Daphnia magna Signal peptidase complex subunit 3 (APZ42_033262)

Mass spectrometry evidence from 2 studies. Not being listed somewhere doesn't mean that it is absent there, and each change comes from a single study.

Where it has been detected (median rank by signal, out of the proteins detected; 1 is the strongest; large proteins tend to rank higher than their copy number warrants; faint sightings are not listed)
- gut	no. 840 of 5000 (1 study)
- whole body	no. 1000 of 4400 (1 study)
- whole organism	no. 870 of 2300 (1 study)